PG 44:12

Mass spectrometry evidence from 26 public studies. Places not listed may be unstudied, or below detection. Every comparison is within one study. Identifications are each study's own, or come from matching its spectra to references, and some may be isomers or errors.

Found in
liver (Mus musculus)  4 studies
retina (Mus musculus)  3 studies
sciatic nerve (Mus musculus)  3 studies
kidney (Mus musculus)  2 studies
skeletal muscle (Mus musculus)  2 studies
heart (Mus musculus)  2 studies
Huh-7 Lok cells (Homo sapiens)  1 study
GSC 8-11 cells (Homo sapiens)  1 study
BT-549 cells (Homo sapiens)  1 study
prostate (Homo sapiens)  1 study
Hep3B cells (Homo sapiens)  1 study
blood plasma (Mus musculus)  1 study
dorsal root ganglion (Mus musculus)  1 study
epididymal adipose tissue (Mus musculus)  1 study
cecal contents (Mus musculus)  1 study
cecal contents (Mus musculus with Eggerthella lenta)  1 study
large intestine contents (Mus musculus)  1 study
large intestine contents (Mus musculus with Eggerthella lenta)  1 study
small intestine contents (Mus musculus)  1 study
small intestine contents (Mus musculus with Eggerthella lenta)  1 study
Neuro2A cells (Mus musculus)  1 study
distal colon (Rattus norvegicus)  1 study
intestinal neoplasm (Rattus norvegicus)  1 study

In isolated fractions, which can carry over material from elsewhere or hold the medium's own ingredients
skeletal muscle, mitochondria (Mus musculus)  1 study
gastrocnemius muscle, mitochondria (Rattus norvegicus)  1 study

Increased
colon of rats; fish oil vs control: 10-fold (n=3)
colon of rats; fish oil vs no fish oil, both with AOM: 11-fold (n=3)
distal colon of rats; fish oil vs no fish oil, without tumor: 9.3-fold (n=3)
distal colon of rats; fish oil vs no fish oil, with tumor: 10-fold (n=3)
hearts of mice; R92W-TnT mutant vs control: 2.6-fold (n=8)
tibialis anterior muscle of mice; mdx/mTR vs wild type: 2.1-fold (n=6)
femoral muscle of male C57BL/6J mice; aged (112 weeks) vs young (8 weeks): 2.4-fold (n=5)
left supraspinatus muscle of rats; 10 days after rotator cuff tear vs before tear: 2.7-fold (n=5)

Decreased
human BT-549 breast cancer cells; eleostearic acid (25 µM, 8 h) vs vehicle, both with non-targeting siRNA: 1.7-fold (n=3)
human BT-549 breast cancer cells; eleostearic acid (25 µM, 8 h) vs vehicle, both with ACSL1 siRNA: 2.2-fold (n=3)